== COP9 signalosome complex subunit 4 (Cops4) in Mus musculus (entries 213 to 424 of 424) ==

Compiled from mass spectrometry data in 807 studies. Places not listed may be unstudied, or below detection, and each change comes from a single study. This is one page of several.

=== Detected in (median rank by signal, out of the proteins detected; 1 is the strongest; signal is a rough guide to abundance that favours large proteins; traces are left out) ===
  RIL-175 cells | #810 of 1900 (1 study)
  heart | #1100 of 3700 (32 studies, middle half 860 to 1200)
  caudate putamen | #720 of 1500 (1 study)
  triceps brachii muscle | #840 of 2000 (1 study)
  subcutaneous white adipose tissue | #1500 of 6100 (3 studies, 1300 to 1600)
  EpH4 cells | #800 of 1800 (1 study)
  cochlea | #670 of 1300 (1 study)
  Paneth cells (Mus musculus with Salmonella enterica) | #1300 of 4600 (1 study)
  hepatoma cells | #1800 of 8600 (1 study)
  RAW264.7 cells (Mus musculus with Streptococcus suis) | #1000 of 2800 (1 study)
  adipose tissue | #1600 of 6500 (1 study)
  gastrocnemius muscle | #1100 of 3100 (6 studies, 660 to 1400)
  lung | #1500 of 5700 (19 studies, middle half 1300 to 1600)
  Hoxb8 progenitor cells | #1300 of 4800 (1 study)
  hepatocytes | #1400 of 4900 (4 studies, 770 to 3900)
  liver | #1400 of 4800 (83 studies, middle half 1100 to 1600)
  C2C12 myoblasts | #810 of 1700 (1 study)
  stomach | #1700 of 7700 (3 studies)
  naive CD8+ T cells | #1300 of 4700 (2 studies, 1300 to 1400)
  cecum | #1300 of 4200 (1 study)
  alveolar macrophages | #1200 of 4000 (1 study)
  skeletal muscle fibers | #850 of 1800 (1 study)
  Hoxb8-FL cells | #1000 of 2600 (1 study)
  forearm bone | #1600 of 6400 (1 study)
  ventral mesencephalon | #760 of 1500 (1 study)
  right atrium | #1500 of 5500 (2 studies, 630 to 2300)
  forepaw | #1200 of 3500 (1 study)
  cortical astrocytes | #1600 of 6500 (1 study)
  distal colon | #1600 of 6000 (1 study)
  leukemia stem cells | #1600 of 6100 (2 studies, 1400 to 1800)
  dentate gyrus | #1300 of 3800 (2 studies, 830 to 1700)
  calvaria | #1400 of 4600 (1 study)
  femur | #1600 of 6200 (1 study)
  ileum | #1600 of 6100 (1 study)
  left atrium | #1500 of 5300 (2 studies, 650 to 2400)
  hepatocellular carcinoma tumor | #700 of 1100 (1 study)
  submandibular gland | #1300 of 3900 (1 study)
  brown adipose tissue | #1400 of 4500 (10 studies, middle half 1200 to 1600)
  pancreatic cancer cells | #1800 of 7100 (1 study)
  dorsal root ganglion macrophages | #910 of 1900 (1 study)
  mast cells | #1700 of 6600 (1 study)
  Hepa 1-6 cells | #1700 of 6100 (2 studies, 1600 to 1700)
  splenic red pulp macrophages | #1700 of 6400 (1 study)
  proximal colon | #1700 of 5900 (1 study)
  blood basophils | #1300 of 3700 (1 study)
  cortical projection neurons | #820 of 1400 (1 study)
  J774A.1 cells | #1700 of 5900 (1 study)
  aorta | #1400 of 4000 (4 studies, 920 to 1500)
  gonadal white adipocytes | #1900 of 7600 (1 study)
  glomerular endothelial cells | #1400 of 4000 (1 study)
  hematopoietic progenitor cells | #1800 of 6600 (1 study)
  macrophages | #1600 of 5500 (2 studies, 1400 to 1900)
  glomerulus | #1600 of 5100 (4 studies, 1500 to 2400)
  bone marrow monocytes | #1400 of 4100 (1 study)
  granulosa cells | #1300 of 3200 (1 study)
  suprachiasmatic nucleus | #870 of 1500 (1 study)
  kidney abscess (Mus musculus with Staphylococcus aureus) | #1000 of 2100 (1 study)
  osteoclasts | #1300 of 3400 (1 study)
  lymph node fibroblastic reticular cells | #1200 of 2800 (1 study)
  kidney tubules | #1800 of 6100 (2 studies, 1700 to 1900)
  kidney cortex | #940 of 1700 (2 studies, 760 to 1100)
  prostate | #1300 of 3100 (2 studies)
  pelvis | #1800 of 6100 (1 study)
  muscle-tendon junction | #1300 of 3400 (1 study)
  cortical GFP-negative cells | #1400 of 3900 (2 studies, 1300 to 1500)
  sublingual gland | #1400 of 3900 (1 study)
  hippocampal slice culture | #960 of 1700 (1 study)
  γδT17 cells | #1800 of 6100 (1 study)
  bone marrow | #1600 of 4400 (4 studies, 1400 to 2200)
  lung adenocarcinoma cells | #1800 of 5500 (1 study)
  Y1 cells | #1400 of 3400 (1 study)
  intestinal organoids | #1600 of 4600 (3 studies, 1300 to 1900)
  mesangial cells | #1400 of 3500 (1 study)
  MIN6 cells | #1800 of 5600 (2 studies, 740 to 2900)
  natural killer cells | #1600 of 4600 (2 studies, 820 to 2400)
  KPK cells | #1500 of 3700 (1 study)
  MH22a cells | #1900 of 6300 (1 study)
  intestine | #2100 of 7600 (3 studies, 1700 to 2900)
  skin | #1300 of 2700 (3 studies, 1200 to 1600)
  brain endothelial cells | #1600 of 4300 (5 studies, 1000 to 2400)
  mammary tumor cells | #1300 of 2800 (2 studies, 680 to 1900)
  colonic mucus | #960 of 1500 (1 study)
  Hoxb8-derived neutrophils | #1500 of 3900 (1 study)
  bone marrow neutrophils | #1600 of 4000 (3 studies, 1500 to 2000)
  cerebrospinal fluid | #1300 of 2800 (1 study)
  colon | #1400 of 3300 (12 studies, middle half 1200 to 1700)
  IMG microglial cells | #2200 of 7700 (2 studies, 2200 to 2300)
  small intestine | #2000 of 6000 (2 studies, 1600 to 2400)
  spinal cord macrophages | #2400 of 8400 (1 study)
  aortic arch | #1200 of 1900 (2 studies, 820 to 1500)
  brainstem | #1900 of 5000 (2 studies, 1500 to 2300)
  monocytic MDSCs | #1200 of 1900 (1 study)
  intestinal epithelial cells | #2300 of 7300 (1 study)
  bone marrow-derived dendritic cells | #1500 of 2900 (2 studies, 1400 to 1600)
  type II pneumocytes | #1100 of 1600 (1 study)
  tibialis anterior muscle | #1200 of 2000 (3 studies, 640 to 1300)
  muscle stem cells | #2200 of 5900 (2 studies)
  splenic CD4+ T cells | #1200 of 1700 (1 study)
  pulmonary artery smooth muscle cells | #1300 of 2200 (1 study)
  cecal submucosal edema | #1300 of 2100 (1 study)
  bone marrow-derived dendritic cells (Mus musculus with Murine coronavirus) | #1500 of 2600 (1 study)
  kidney (Mus musculus with Mouse kidney parvovirus) | #1400 of 2100 (1 study)
  saliva | #1600 of 2700 (1 study)
  tendon | #1700 of 3000 (2 studies, 1600 to 1800)
  synovial fluid | #1400 of 2000 (1 study)
  KP-1 cells | #1900 of 3600 (1 study)
  small intestine epithelium | #2100 of 4200 (2 studies, 2000 to 2200)
  cancer-associated fibroblasts | #2400 of 5500 (1 study)
  fetal liver HSPCs | #2000 of 3800 (1 study)
  gastric epithelial cells | #2200 of 4400 (1 study)
  Purkinje cells | #1700 of 2600 (1 study)
  aortic root | #1700 of 2400 (1 study)
  primary hepatocytes | #2400 of 4900 (2 studies, 1800 to 3100)
  liver-recruited macrophages | #2400 of 4600 (1 study)
  colon epithelium (Mus musculus with Citrobacter rodentium) | #3100 of 6300 (1 study)
  blood myeloid cells | #3800 of 6000 (1 study)

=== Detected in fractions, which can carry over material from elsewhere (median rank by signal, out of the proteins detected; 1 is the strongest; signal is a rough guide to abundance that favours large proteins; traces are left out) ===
  SCLC cells, extracellular vesicles | #240 of 2300 (1 study)
  cortical cultures, culture medium (Mus musculus with Human alphaherpesvirus 1) | #260 of 2600 (1 study)
  cerebral cortex, synaptoneurosomes | #540 of 8600 (1 study)
  cortical cultures, culture medium | #300 of 2500 (1 study)
  MH-S cells, extracellular vesicles | #460 of 4300 (1 study)
  stem cells, chromatin | #490 of 4300 (1 study)
  embryonic fibroblasts, chromatin gradient fraction 4 | #330 of 1900 (1 study)
  cortical neuron neurites, neurites | #510 of 4500 (1 study)
  hippocampus, cytosol | #700 of 7800 (1 study)
  gastrocnemius muscle, soluble fraction | #550 of 4300 (1 study)
  liver, extracellular vesicles | #310 of 1400 (1 study)
  embryonic fibroblasts, chromatin gradient fraction 3 | #270 of 990 (1 study)
  embryonic stem cells, cytosol | #500 of 3300 (1 study)
  cerebral cortex, cytosol | #780 of 8200 (1 study)
  pancreatic cancer cells, culture medium | #470 of 2800 (1 study)
  TKE2 cells, extracellular vesicles | #320 of 1200 (1 study)
  striatum, synaptosomes | #820 of 7800 (1 study)
  small intestinal epithelial cells, cytosol | #670 of 4900 (1 study)
  cancer-associated fibroblasts, culture medium | #560 of 3400 (1 study)
  gonadal white adipocytes, culture medium | #790 of 6900 (1 study)
  C2C12 cells, cytoplasm | #810 of 6900 (1 study)
  skeletal muscle, cytosol | #380 of 1500 (1 study)
  brain, synaptoneurosomes | #650 of 4300 (1 study)
  astrocytes, culture medium | #590 of 3400 (1 study)
  embryonic fibroblasts, cytoplasm | #460 of 2000 (1 study)
  bone marrow, cytoplasm | #890 of 7300 (1 study)
  primary myoblasts, cytoplasm | #650 of 3800 (1 study)
  cortical neurons, membranes | #490 of 2100 (1 study)
  striatum synaptosomes, synaptosomes | #540 of 2500 (1 study)
  brain endothelial cells, culture medium | #510 of 2000 (1 study)
  cortical neuron soma, soma | #870 of 5800 (1 study)
  bone marrow neutrophils, neutrophil extracellular traps (Mus musculus with SFTS virus) | #750 of 4200 (1 study)
  heart, membranes | #840 of 4900 (1 study)
  hepatic stellate cells, cytosol | #680 of 3100 (1 study)
  embryonic stem cells, nucleus | #790 of 4200 (1 study)
  bone marrow neutrophils, neutrophil extracellular traps | #840 of 4600 (1 study)
  brain, extracellular vesicles | #770 of 3700 (1 study)
  E0771 LM2 cells, plasma membrane | #730 of 3300 (1 study)
  hippocampus, FACS-sorted mossy fiber synaptosomes | #640 of 2400 (1 study)
  retina, membranes | #860 of 4200 (1 study)
  brain microvessels, microvascular fragments | #1300 of 9100 (1 study)
  pancreas, soluble fraction | #850 of 4000 (1 study)
  skeletal muscle, soluble fraction | #750 of 3100 (1 study)
  spinal cord, insoluble fraction | #850 of 3800 (1 study)
  embryonic fibroblasts, membranes | #870 of 3700 (1 study)
  mesothelial cells, cytosol | #950 of 4200 (1 study)
  synaptosomes | #810 of 3000 (1 study)
  liver, cytoplasm | #1200 of 6600 (1 study)
  cerebral cortex, synaptosomes | #1200 of 6400 (2 studies, 1200 to 1300)
  liver, post-nuclear supernatant | #960 of 3800 (1 study)
  hippocampus, synaptosomes | #1100 of 4800 (5 studies, 280 to 1500)
  brain, membranes | #1100 of 4600 (1 study)
  inferior colliculus, synaptosome-enriched P2 fraction | #1300 of 4700 (1 study)
  lung, nuclear extract | #1600 of 7400 (1 study)
  brain and spinal cord, myelin | #1300 of 4400 (1 study)
  bone marrow, membranes | #1900 of 8900 (1 study)
  kidney, nuclear extract | #1900 of 7200 (1 study)
  C2C12 cells, nucleus | #1700 of 5800 (1 study)
  embryonic stem cells, chromatin | #2300 of 7900 (1 study)

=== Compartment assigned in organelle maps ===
  cytosol | RAW264.7 cells
  cytoplasm | liver

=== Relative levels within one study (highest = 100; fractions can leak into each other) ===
  germinal vesicle oocytes 100, 1-cell embryo 94, metaphase II oocytes 94, 2-cell embryo 93, down to blastocyst 38
  brain 100, liver 53, kidney 46
  thymus 100, spleen 73, lung 30, kidney 14
  4-cell embryo 100, 8-cell embryo 97, late 2-cell embryo 94, morula 94, down to blastocyst 45
  skeletal muscle 100, brain 97, heart 77, subcutaneous white adipose tissue 76, down to bone marrow 40
  sciatic nerve 100, dorsal spinal cord 98, dorsal root ganglion 58, paw skin 46
  fractions of neural stem cells: cytosol 100, whole 59, nucleus 34
  cone photoreceptors 100, rod photoreceptors 72, retina 24
  fractions of 4T1 cells: 2800 g pellet 100, large extracellular vesicles 90, small extracellular vesicles 54, blebbisomes 32, down to motile vesicles 16

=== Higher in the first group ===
  mouse embryonic fibroblasts and early iPSC colonies during reprogramming with Yamanaka factors; day 3 vs day 0 of reprogramming, CYLD-deficient: 1.6× (n=3)
  oocytes isolated from mouse ovaries; postnatal day 15 vs day 10: 1.6× (n=6)

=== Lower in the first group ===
  blastocysts from C57BL/6J female x PWK/PhJ male mice, cultured in vitro from 8-cell embryos vs full-grown oocytes of C57BL/6J female mice; blastocyst vs full-grown oocyte: 3.6× (n=2)
  membrane fraction of bone marrow cells from INR leukemic mice co-cultured with bone marrow endothelial cells; Compound 27 Elovl1 inhibitor (7 days) vs vehicle: 2.1× (n=3)
  EpCAM+ colonic epithelial cells sorted from distal colon of C57BL/6 mice; CRM12 C. rodentium-attached cells (6 dpi) vs uninfected: 1.4× (n=3)
  epididymal visceral white adipose tissue of mice; 4 weeks high-fat diet then 4 weeks chow vs 8 weeks regular chow: 1.5× (n=5)
  intestinal epithelial cells isolated from the colon of mice; wild-type Citrobacter rodentium infection vs uninfected: 1.4× (n=2)
  mouse embryonic fibroblast (MEF) cells; osmotic stress (sucrose 450 mosm/L, 24 h) vs control medium, both Bpgm knockdown: 1.6× (n=5)
  oocyte-like cells (mini-oocytes) induced in culture from mouse embryonic stem cells vs fully grown oocytes collected from ovaries of mice; 4F mini-oocytes (day 21) vs in vivo fully grown oocytes: 2.7× (n=3)
  oocyte-like cells (mini-oocytes) induced in culture from mouse embryonic stem cells vs fully grown oocytes collected from ovaries of mice; 8F mini-oocytes (day 21) vs in vivo fully grown oocytes: 2.5× (n=3)
  right ventricle of mice; Pkp2 conditional knockout vs control: 1.3× (n=5)

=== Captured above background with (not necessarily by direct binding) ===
  streptavidin pull-downs from L3-L5 dorsal root ganglia of adult mice fed biotin water; Advillin-Cre TurboID vs Cre-negative control, both given biotin water: quantified only in TurboID neurons (n=8)
  Cplx4 peptide affinity purifications from detergent extracts of adult mouse retina; wild-type Cplx4 peptide pull-down vs SNARE-binding-deficient mutant Cplx4 peptide pull-down: 2× (n=6, technical repeats)
  pull-downs with biotinylated peptides from sciatic nerve axoplasm of mice; R4 peptide pull-down vs N4 control peptide pull-down: 5.7× (n=3)

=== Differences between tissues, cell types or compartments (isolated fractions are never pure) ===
  extracellular vesicles from mouse 4T1 breast cancer cells; MoVes vs small EVs: 3× lower (n=3)
  extracellular vesicles from mouse 4T1 breast cancer cells; MoVes vs large EVs: 6.4× lower (n=3)
  Mus musculus; brain capillary fraction vs whole brain lysate: 2.5× lower (n=4)
  Mus musculus; isolated brain endothelial cells vs full brain tissue: 2.5× lower (n=4)
  Mus musculus; dorsal spinal cord vs dorsal root ganglia: 1.7× higher (n=6)
  Mus musculus; kidney vs brain: 2.2× lower (n=2)
  Mus musculus; kidney vs brain: 1.3× lower (n=2)
  Mus musculus; liver vs brain: 1.9× lower (n=2)
  Mus musculus; lung vs kidney: 1.9× higher (n=3)
  mouse neural stem cells; nucleus vs whole cell input: 1.7× lower (n=4)
  mouse neural stem cells; nucleus vs cytosol: 3× lower (n=4)
  Mus musculus; epithelial cell-enriched fraction vs whole jejunum tissue: 2.4× lower (n=9)